## Protein composition of Matrigel, the mouse Engelbreth-Holm-Swarm sarcoma basement membrane extract (rows 1–273 of 1643)

Matrigel is a solubilised basement membrane preparation extracted from the Engelbreth-Holm-Swarm sarcoma, a mouse tumour that secretes large amounts of basement membrane matrix. It is the most widely used gel for three-dimensional cell culture and invasion assays. Here it was profiled as a reference for comparison with a matrix gel made from tumour-bearing human omentum.

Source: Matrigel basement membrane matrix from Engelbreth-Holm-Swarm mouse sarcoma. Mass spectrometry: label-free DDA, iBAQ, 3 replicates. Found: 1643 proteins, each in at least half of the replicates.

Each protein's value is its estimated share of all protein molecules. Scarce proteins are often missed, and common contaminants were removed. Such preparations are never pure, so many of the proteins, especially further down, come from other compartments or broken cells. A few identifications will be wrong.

| symbol | name | abundance (%) | found in |
| --- | --- | --- | --- |
| Lama1 | Laminin subunit alpha-1 | 16 | 3/3 |
| Nid1 | Nidogen-1 | 14 | 3/3 |
| Lamb1 | Laminin subunit beta-1 | 12 | 3/3 |
| Lamc1 | Laminin subunit gamma-1 | 10 | 3/3 |
| Serpinh1 | Serpin H1 | 2.5 | 3/3 |
| Vim/Prph/Gfap | Vimentin | 2.2 | 3/3 |
| Ppia | Peptidyl-prolyl cis-trans isomerase A | 1 | 3/3 |
| Hspa5 | Endoplasmic reticulum chaperone BiP | 0.87 | 3/3 |
| H4c1 | Histone H4 | 0.84 | 3/3 |
| Rpl7a | Large ribosomal subunit protein eL8 | 0.82 | 3/3 |
| Rpl8 | Large ribosomal subunit protein uL2 | 0.7 | 3/3 |
| Rpl18 | Large ribosomal subunit protein eL18 | 0.67 | 3/3 |
| Gapdh/Gapdhs | Glyceraldehyde-3-phosphate dehydrogenase | 0.61 | 3/3 |
| Lgals3 | Galectin-3 | 0.6 | 3/3 |
| Hist1h2bp/H2bc12/H2bc4/… | Histone H2B type 1-P | 0.59 | 3/3 |
| Rpsa | Small ribosomal subunit protein uS2 | 0.59 | 3/3 |
| Pxdn | Peroxidasin homolog | 0.54 | 3/3 |
| Rpl13 | Large ribosomal subunit protein eL13 | 0.49 | 3/3 |
| Sparc | SPARC | 0.49 | 3/3 |
| Rpl6 | Large ribosomal subunit protein eL6 | 0.45 | 3/3 |
| Rpl10a | Large ribosomal subunit protein uL1 | 0.45 | 3/3 |
| Actg1/Actb/Actbl2 | Actin, cytoplasmic 2 | 0.43 | 3/3 |
| Rps13 | Small ribosomal subunit protein uS15 | 0.43 | 3/3 |
| Atp5f1a | ATP synthase F(1) complex subunit alpha, mitochondrial | 0.43 | 3/3 |
| Rpl27 | Large ribosomal subunit protein eL27 | 0.41 | 3/3 |
| Hspa8 | Heat shock cognate 71 kDa protein | 0.4 | 3/3 |
| Atp5f1b | ATP synthase F(1) complex catalytic subunit beta, mitochondrial | 0.4 | 3/3 |
| Sfpq | Splicing factor, proline- and glutamine-rich | 0.36 | 3/3 |
| Rpl4 | Large ribosomal subunit protein uL4 | 0.36 | 3/3 |
| Rpl34 | Large ribosomal subunit protein eL34 | 0.35 | 3/3 |
| Hnrnpm/Plvap | Heterogeneous nuclear ribonucleoprotein M | 0.34 | 3/3 |
| Eef1a1/Eef1a2 | Elongation factor 1-alpha 1 | 0.34 | 3/3 |
| Rps14 | Small ribosomal subunit protein uS11 | 0.3 | 3/3 |
| Lamb2 | Laminin subunit beta-2 | 0.3 | 3/3 |
| Hspd1 | 60 kDa heat shock protein, mitochondrial | 0.28 | 3/3 |
| Atp5po | ATP synthase peripheral stalk subunit OSCP, mitochondrial | 0.27 | 3/3 |
| Lmnb1 | Lamin-B1 | 0.27 | 3/3 |
| Rpl27a | Large ribosomal subunit protein uL15 | 0.26 | 3/3 |
| H3c2/H3c1/H3-3a/… | Histone H3.2 | 0.25 | 3/3 |
| Hnrnpa2b1 | Heterogeneous nuclear ribonucleoproteins A2/B1 | 0.25 | 3/3 |
| Rpl21 | Large ribosomal subunit protein eL21 | 0.25 | 3/3 |
| Tinagl1 | Tubulointerstitial nephritis antigen-like | 0.24 | 3/3 |
| Rpl15 | Large ribosomal subunit protein eL15 | 0.23 | 3/3 |
| Erh | Enhancer of rudimentary homolog | 0.21 | 3/3 |
| Myl6/Myl6b | Myosin light polypeptide 6 | 0.21 | 3/3 |
| Rpl24 | Large ribosomal subunit protein eL24 | 0.21 | 3/3 |
| Clu | Clusterin | 0.21 | 3/3 |
| Rps18 | Small ribosomal subunit protein uS13 | 0.2 | 3/3 |
| Nid2 | Nidogen-2 | 0.2 | 3/3 |
| Alb | Albumin | 0.2 | 3/3 |
| Erp29 | Endoplasmic reticulum resident protein 29 | 0.19 | 3/3 |
| Ran/Rasl2-9 | GTP-binding nuclear protein Ran | 0.19 | 3/3 |
| Rpl23 | Large ribosomal subunit protein uL14 | 0.19 | 3/3 |
| Rpl36 | Large ribosomal subunit protein eL36 | 0.18 | 3/3 |
| Rpl19 | Large ribosomal subunit protein eL19 | 0.18 | 3/3 |
| Rps15 | Small ribosomal subunit protein uS19 | 0.18 | 3/3 |
| Rpl7 | Large ribosomal subunit protein uL30 | 0.17 | 3/3 |
| Rpl32/Rpl32-ps | Large ribosomal subunit protein eL32 | 0.17 | 3/3 |
| Rps20 | Small ribosomal subunit protein uS10 | 0.16 | 3/3 |
| Txndc12 | Thioredoxin domain-containing protein 12 | 0.16 | 3/3 |
| Rps11 | Small ribosomal subunit protein uS17 | 0.16 | 3/3 |
| Pdia6 | Protein disulfide-isomerase A6 | 0.16 | 3/3 |
| Gata4 | Transcription factor GATA-4 | 0.16 | 3/3 |
| Rpl17 | Large ribosomal subunit protein uL22 | 0.15 | 3/3 |
| Lrrc59 | Leucine-rich repeat-containing protein 59 | 0.15 | 3/3 |
| Rps9 | Small ribosomal subunit protein uS4 | 0.14 | 3/3 |
| Rpl3/Rpl3l | Large ribosomal subunit protein uL3 | 0.14 | 3/3 |
| Hnrnpf | Heterogeneous nuclear ribonucleoprotein F | 0.14 | 3/3 |
| Hspa9 | Stress-70 protein, mitochondrial | 0.14 | 3/3 |
| Apoa1 | Apolipoprotein A-I | 0.13 | 3/3 |
| Prdx3 | Thioredoxin-dependent peroxide reductase, mitochondrial | 0.13 | 3/3 |
| Rps17 | Small ribosomal subunit protein eS17 | 0.12 | 3/3 |
| Rpl10/Rpl10l | Large ribosomal subunit protein uL16 | 0.12 | 3/3 |
| Fkbp9 | Peptidyl-prolyl cis-trans isomerase FKBP9 | 0.12 | 3/3 |
| Rpl5 | Large ribosomal subunit protein uL18 | 0.12 | 3/3 |
| Rps4x | Small ribosomal subunit protein eS4 | 0.12 | 3/3 |
| Rps21 | Small ribosomal subunit protein eS21 | 0.12 | 3/3 |
| Nono | Non-POU domain-containing octamer-binding protein | 0.12 | 3/3 |
| Ahsg | Alpha-2-HS-glycoprotein | 0.11 | 3/3 |
| H2ac7/Hist1h2ao/Hist1h2ap/… | Histone H2A type 1-D | 0.11 | 3/3 |
| Rpl35 | Large ribosomal subunit protein uL29 | 0.11 | 3/3 |
| Pabpc1/Pabpc1l | Polyadenylate-binding protein 1 | 0.11 | 3/3 |
| Rps3 | Small ribosomal subunit protein uS3 | 0.11 | 3/3 |
| Tubb5 | Tubulin beta-5 chain | 0.11 | 3/3 |
| P4hb | Protein disulfide-isomerase | 0.11 | 3/3 |
| Rps2 | Small ribosomal subunit protein uS5 | 0.11 | 3/3 |
| Matr3 | Matrin-3 | 0.11 | 3/3 |
| Pspc1 | Paraspeckle component 1 | 0.11 | 3/3 |
| Lgals1 | Galectin-1 | 0.11 | 3/3 |
| Fus | RNA-binding protein FUS | 0.11 | 3/3 |
| Hspe1 | 10 kDa heat shock protein, mitochondrial | 0.11 | 3/3 |
| Rps16 | Small ribosomal subunit protein uS9 | 0.1 | 3/3 |
| Dnajc10 | DnaJ homolog subfamily C member 10 | 0.1 | 3/3 |
| Rpl14 | Large ribosomal subunit protein eL14 | 0.1 | 3/3 |
| Nxf7 | Nuclear RNA export factor 7 | 0.098 | 3/3 |
| Rps6 | Small ribosomal subunit protein eS6 | 0.097 | 3/3 |
| Rpl13a | Large ribosomal subunit protein uL13 | 0.094 | 3/3 |
| Rpl28 | Large ribosomal subunit protein eL28 | 0.093 | 3/3 |
| Nup35 | Nucleoporin NUP35 | 0.091 | 3/3 |
| Fkbp10 | Peptidyl-prolyl cis-trans isomerase FKBP10 | 0.09 | 3/3 |
| Snrpd3 | Small nuclear ribonucleoprotein Sm D3 | 0.089 | 3/3 |
| H2ac20/Hist2h2aa1 | Histone H2A type 2-C | 0.089 | 3/3 |
| Acta1/Actc1/Actg2/… | Actin, alpha skeletal muscle | 0.084 | 3/3 |
| Chtop | Chromatin target of PRMT1 protein | 0.083 | 3/3 |
| Prdx1 | Peroxiredoxin-1 | 0.082 | 3/3 |
| Rpl38 | Large ribosomal subunit protein eL38 | 0.082 | 3/3 |
| Cct4 | T-complex protein 1 subunit delta | 0.081 | 3/3 |
| Rpl18a | Large ribosomal subunit protein eL20 | 0.081 | 3/3 |
| Myh9 | Myosin-9 | 0.08 | 3/3 |
| Sec23a | Protein transport protein Sec23A | 0.08 | 3/3 |
| Prrc1 | Protein PRRC1 | 0.079 | 3/3 |
| Hsp90ab1 | Heat shock protein HSP 90-beta | 0.079 | 3/3 |
| Rps23 | Small ribosomal subunit protein uS12 | 0.078 | 3/3 |
| Tpr | Nucleoprotein TPR | 0.076 | 3/3 |
| Rps5 | Small ribosomal subunit protein uS7 | 0.075 | 3/3 |
| Rps26 | Small ribosomal subunit protein eS26 | 0.074 | 3/3 |
| Elavl1/Elavl4 | ELAV-like protein 1 | 0.073 | 3/3 |
| Lmna | Prelamin-A/C | 0.071 | 3/3 |
| Plod2 | Procollagen-lysine,2-oxoglutarate 5-dioxygenase 2 | 0.071 | 3/3 |
| Qki | KH domain-containing RNA-binding protein QKI | 0.071 | 3/3 |
| Snrpf | Small nuclear ribonucleoprotein F | 0.071 | 3/3 |
| Ruvbl2 | RuvB-like 2 | 0.071 | 3/3 |
| Col15a1 | Collagen alpha-1(XV) chain | 0.07 | 3/3 |
| Aimp1 | Aminoacyl tRNA synthase complex-interacting multifunctional protein 1 | 0.069 | 3/3 |
| Lama5 | Laminin subunit alpha-5 | 0.069 | 3/3 |
| Calr | Calreticulin | 0.068 | 3/3 |
| Rps24 | Small ribosomal subunit protein eS24 | 0.068 | 3/3 |
| Cops7a | COP9 signalosome complex subunit 7a | 0.067 | 2/3 |
| Rps8 | Small ribosomal subunit protein eS8 | 0.067 | 3/3 |
| Hnrnpk | Heterogeneous nuclear ribonucleoprotein K | 0.066 | 3/3 |
| Col4a2 | Collagen alpha-2(IV) chain | 0.066 | 3/3 |
| Ruvbl1 | RuvB-like 1 | 0.066 | 3/3 |
| Myl12b | Myosin regulatory light chain 12B | 0.065 | 3/3 |
| Vcp | Transitional endoplasmic reticulum ATPase | 0.065 | 3/3 |
| Clta | Clathrin light chain A | 0.064 | 3/3 |
| Rps3a | Small ribosomal subunit protein eS1 | 0.062 | 3/3 |
| Pgk1/Pgk2 | Phosphoglycerate kinase 1 | 0.062 | 3/3 |
| Grn | Progranulin | 0.062 | 3/3 |
| Rpl9 | Large ribosomal subunit protein uL6 | 0.061 | 3/3 |
| Eno1 | Alpha-enolase | 0.061 | 3/3 |
| Mug1/Mug2 | Murinoglobulin-1 | 0.061 | 3/3 |
| Rpl37a | Large ribosomal subunit protein eL43 | 0.06 | 3/3 |
| Pdia3 | Protein disulfide-isomerase A3 | 0.06 | 3/3 |
| Hnrnpc | Heterogeneous nuclear ribonucleoproteins C1/C2 | 0.059 | 3/3 |
| Col18a1 | Collagen alpha-1(XVIII) chain | 0.058 | 3/3 |
| Acaa2 | 3-ketoacyl-CoA thiolase, mitochondrial | 0.058 | 3/3 |
| Khsrp | Far upstream element-binding protein 2 | 0.057 | 3/3 |
| Rack1 | Small ribosomal subunit protein RACK1 | 0.055 | 3/3 |
| Vtn | Vitronectin | 0.055 | 3/3 |
| Apoe | Apolipoprotein E | 0.053 | 3/3 |
| B2m | Beta-2-microglobulin | 0.053 | 3/3 |
| Atg2b | Autophagy-related protein 2 homolog B | 0.052 | 3/3 |
| Arfgap1 | ADP-ribosylation factor GTPase-activating protein 1 | 0.052 | 3/3 |
| C3 | Complement C3 | 0.051 | 3/3 |
| Mapk1/Mapk4/Mapk6 | Mitogen-activated protein kinase 1 | 0.051 | 3/3 |
| Rbm3 | RNA-binding protein 3 | 0.049 | 3/3 |
| Gpx3/Gpx5 | Glutathione peroxidase 3 | 0.049 | 3/3 |
| Rps12 | Small ribosomal subunit protein eS12 | 0.049 | 3/3 |
| Eprs1 | Bifunctional glutamate/proline--tRNA ligase | 0.049 | 3/3 |
| Snrpd2 | Small nuclear ribonucleoprotein Sm D2 | 0.048 | 3/3 |
| Rps25 | Small ribosomal subunit protein eS25 | 0.048 | 3/3 |
| Txndc5 | Thioredoxin domain-containing protein 5 | 0.048 | 3/3 |
| Snrpc | U1 small nuclear ribonucleoprotein C | 0.047 | 3/3 |
| Hsp90b1 | Endoplasmin | 0.047 | 3/3 |
| Loxl2 | Lysyl oxidase homolog 2 | 0.046 | 3/3 |
| Rpl29 | Large ribosomal subunit protein eL29 | 0.045 | 3/3 |
| Serpina3k/Serpina3m | Serine protease inhibitor A3K | 0.045 | 3/3 |
| Pin1 | Peptidyl-prolyl cis-trans isomerase NIMA-interacting 1 | 0.044 | 3/3 |
| Ddx5 | Probable ATP-dependent RNA helicase DDX5 | 0.044 | 3/3 |
| F13a1/Epb42 | Coagulation factor XIII A chain | 0.044 | 3/3 |
| Hnrnpa3 | Heterogeneous nuclear ribonucleoprotein A3 | 0.044 | 3/3 |
| Cfh | Complement factor H | 0.044 | 3/3 |
| Gstp1/Gstp2 | Glutathione S-transferase P 1 | 0.043 | 3/3 |
| Plod1 | Procollagen-lysine,2-oxoglutarate 5-dioxygenase 1 | 0.043 | 3/3 |
| Des | Desmin | 0.043 | 3/3 |
| Atp5pd | ATP synthase peripheral stalk subunit d, mitochondrial | 0.043 | 3/3 |
| Sec24c | SEC24 homolog C, COPII coat complex component | 0.042 | 3/3 |
| U2af1 | Splicing factor U2AF 35 kDa subunit | 0.042 | 3/3 |
| Rbm14 | RNA-binding protein 14 | 0.042 | 3/3 |
| Dars1 | Aspartate--tRNA ligase, cytoplasmic | 0.042 | 3/3 |
| Fubp1 | Far upstream element-binding protein 1 | 0.041 | 3/3 |
| Rpl12 | Large ribosomal subunit protein uL11 | 0.041 | 3/3 |
| Khdrbs1/Khdrbs2 | KH domain-containing, RNA-binding, signal transduction-associated protein 1 | 0.041 | 3/3 |
| Myef2 | Myelin expression factor 2 | 0.04 | 3/3 |
| Srsf7 | Serine/arginine-rich splicing factor 7 | 0.04 | 3/3 |
| Aldoa | Fructose-bisphosphate aldolase A | 0.04 | 3/3 |
| Eef1d | Elongation factor 1-delta | 0.039 | 3/3 |
| Hnrnpl | Heterogeneous nuclear ribonucleoprotein L | 0.039 | 3/3 |
| Snrpg | Small nuclear ribonucleoprotein G | 0.039 | 3/3 |
| P01645 | Ig kappa chain V-V region HP 93G7 | 0.039 | 3/3 |
| Rpl11 | Large ribosomal subunit protein uL5 | 0.039 | 3/3 |
| Hmgb1 | High mobility group protein B1 | 0.038 | 3/3 |
| Nup62 | Nuclear pore glycoprotein p62 | 0.038 | 3/3 |
| Vwa1 | von Willebrand factor A domain-containing protein 1 | 0.037 | 3/3 |
| Rplp2 | Large ribosomal subunit protein P2 | 0.037 | 3/3 |
| Rps29 | Small ribosomal subunit protein uS14 | 0.037 | 3/3 |
| Eloc | Elongin-C | 0.036 | 3/3 |
| Atp5f1c | ATP synthase F(1) complex subunit gamma, mitochondrial | 0.036 | 3/3 |
| Tardbp | TAR DNA-binding protein 43 | 0.035 | 3/3 |
| Fkbp1a | Peptidyl-prolyl cis-trans isomerase FKBP1A | 0.035 | 3/3 |
| Rpl22/Rpl22l1 | Large ribosomal subunit protein eL22 | 0.035 | 3/3 |
| Tpd52l2 | Tumor protein D54 | 0.035 | 3/3 |
| Ldha | L-lactate dehydrogenase A chain | 0.035 | 3/3 |
| Mdh2 | Malate dehydrogenase, mitochondrial | 0.035 | 3/3 |
| Plod3 | Multifunctional procollagen lysine hydroxylase and glycosyltransferase LH3 | 0.034 | 3/3 |
| Tkt | Transketolase | 0.034 | 3/3 |
| Ganab | Neutral alpha-glucosidase AB | 0.034 | 3/3 |
| H2az2/H2az1 | Histone H2A.V | 0.034 | 3/3 |
| Cox5a | Cytochrome c oxidase subunit 5A, mitochondrial | 0.034 | 3/3 |
| Tubb4b/Tubb4a/Tubb1 | Tubulin beta-4B chain | 0.033 | 3/3 |
| Srsf3 | Serine/arginine-rich splicing factor 3 | 0.033 | 3/3 |
| Prdx2 | Peroxiredoxin-2 | 0.033 | 3/3 |
| Fbln1 | Fibulin-1 | 0.033 | 3/3 |
| Eef1g | Elongation factor 1-gamma | 0.033 | 3/3 |
| Ddx17 | Probable ATP-dependent RNA helicase DDX17 | 0.033 | 3/3 |
| Dhx9 | ATP-dependent RNA helicase A | 0.033 | 3/3 |
| Cp | Ceruloplasmin | 0.032 | 3/3 |
| Acat1 | Acetyl-CoA acetyltransferase, mitochondrial | 0.032 | 3/3 |
| Igkv5-39 | Immunoglobulin kappa variable 5-39 | 0.031 | 3/3 |
| Suclg1 | Succinate--CoA ligase [ADP/GDP-forming] subunit alpha, mitochondrial | 0.031 | 3/3 |
| Eif3f | Eukaryotic translation initiation factor 3 subunit F | 0.031 | 3/3 |
| Ndufa7 | NADH dehydrogenase [ubiquinone] 1 alpha subcomplex subunit 7 | 0.031 | 3/3 |
| Nup58 | Nucleoporin p58/p45 | 0.031 | 3/3 |
| Ighg1 | Ig gamma-1 chain C region secreted form | 0.031 | 3/3 |
| Rps19 | Small ribosomal subunit protein eS19 | 0.031 | 3/3 |
| Dab2 | Disabled homolog 2 | 0.03 | 3/3 |
| Cltc | Clathrin heavy chain 1 | 0.03 | 3/3 |
| Ptbp1 | Polypyrimidine tract-binding protein 1 | 0.03 | 3/3 |
| Ap2m1 | AP-2 complex subunit mu | 0.03 | 3/3 |
| Col4a1 | Collagen alpha-1(IV) chain | 0.03 | 3/3 |
| Atxn2l | Ataxin-2-like protein | 0.029 | 3/3 |
| Aldh2/Aldh1a1/Aldh1a7/… | Aldehyde dehydrogenase, mitochondrial | 0.029 | 3/3 |
| Snw1 | SNW domain-containing protein 1 | 0.029 | 3/3 |
| Gc | Vitamin D-binding protein | 0.028 | 3/3 |
| Itih4 | Inter alpha-trypsin inhibitor, heavy chain 4 | 0.028 | 3/3 |
| P3h1 | Prolyl 3-hydroxylase 1 | 0.028 | 3/3 |
| Erp44 | Endoplasmic reticulum resident protein 44 | 0.028 | 3/3 |
| Cfhr2 | Complement factor H-related 2 | 0.027 | 3/3 |
| Ighg2b/Ighg/Ighg2a | Immunoglobulin heavy constant gamma 2B | 0.027 | 3/3 |
| Eef2 | Elongation factor 2 | 0.027 | 3/3 |
| Mix23 | Protein MIX23 | 0.026 | 3/3 |
| Nudt21 | Cleavage and polyadenylation specificity factor subunit 5 | 0.026 | 3/3 |
| Sdha | Succinate dehydrogenase [ubiquinone] flavoprotein subunit, mitochondrial | 0.026 | 3/3 |
| Pcbp1 | Poly(rC)-binding protein 1 | 0.026 | 3/3 |
| Snrpe | Small nuclear ribonucleoprotein E | 0.026 | 3/3 |
| Apoa2 | Apolipoprotein A-II | 0.026 | 3/3 |
| Uqcrfs1 | Cytochrome b-c1 complex subunit Rieske, mitochondrial | 0.026 | 3/3 |
| Rab11a/Rab11b/Rab25 | Ras-related protein Rab-11A | 0.026 | 3/3 |
| Cox6b1 | Cytochrome c oxidase subunit 6B1 | 0.025 | 3/3 |
| Ywhaz/Sfn | 14-3-3 protein zeta/delta | 0.025 | 3/3 |
| Ighg2c | Ig gamma-2A chain C region secreted form | 0.025 | 3/3 |
| Rars1 | Arginine--tRNA ligase, cytoplasmic | 0.025 | 3/3 |
| Gnb1 | Guanine nucleotide-binding protein G(I)/G(S)/G(T) subunit beta-1 | 0.025 | 3/3 |
| Rpl26 | Large ribosomal subunit protein uL24 | 0.024 | 3/3 |
| Iars1 | Isoleucine--tRNA ligase, cytoplasmic | 0.024 | 3/3 |
| Crtap | Cartilage-associated protein | 0.024 | 3/3 |
| Dld | Dihydrolipoyl dehydrogenase, mitochondrial | 0.024 | 3/3 |
| Rae1 | mRNA export factor | 0.024 | 3/3 |
| Loxl3 | Lysyl oxidase homolog 3 | 0.024 | 3/3 |
| Cnn3 | Calponin-3 | 0.024 | 3/3 |
| Rbm38/Rbm24 | RNA-binding protein 38 | 0.024 | 3/3 |
| Yap1 | Transcriptional coactivator YAP1 | 0.024 | 3/3 |
| Pdcd6ip | Programmed cell death 6-interacting protein | 0.024 | 3/3 |
| Zyx | Zyxin | 0.024 | 3/3 |
| Nup54 | Nuclear pore complex protein Nup54 | 0.024 | 3/3 |
| Prpf19 | Pre-mRNA-processing factor 19 | 0.024 | 3/3 |
| Rbpms/Rbpms2 | RNA-binding protein with multiple splicing | 0.023 | 3/3 |
| Cat | Catalase | 0.023 | 3/3 |
| Carm1 | Histone-arginine methyltransferase CARM1 | 0.023 | 3/3 |
| Prkcsh | Glucosidase 2 subunit beta | 0.023 | 3/3 |
| Agrn | Agrin | 0.023 | 3/3 |
| Rap1b/Rap1a | Ras-related protein Rap-1b | 0.023 | 3/3 |
| Eif3i | Eukaryotic translation initiation factor 3 subunit I | 0.023 | 3/3 |

The three laminin-111 chains (Lama1, Lamb1, Lamc1) and nidogen-1 dominate, the classic core of a basement membrane, joined by peroxidasin, SPARC and the collagen chaperone Serpin H1. Many ribosomal proteins, histones and mitochondrial ATP synthase subunits show that the extract also holds intracellular material from the tumour cells.